**ZMO1013 dTTP/UTP pyrophosphatase, Zymomonas mobilis**

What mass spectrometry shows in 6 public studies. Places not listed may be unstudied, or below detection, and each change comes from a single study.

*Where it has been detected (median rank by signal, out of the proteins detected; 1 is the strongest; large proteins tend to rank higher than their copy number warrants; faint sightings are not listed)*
- cultured cells [#870 of 1500 (6 studies, 660 to 1000)]

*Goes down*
- cellobiose-adapted growth vs glucose growth — cell pellets of Zymomonas mobilis ZM4 expressing Caulobacter crescentus glycosyl hydrolase GH3 — 2.2x (n=3)
- 0.6 M ethanol vs untreated minimal medium — Zymomonas mobilis ZM4 cultures grown anaerobically — 1.5x (n=3)
- 0.15 M isobutanol vs untreated minimal medium — Zymomonas mobilis ZM4 cultures grown anaerobically — 2x (n=4)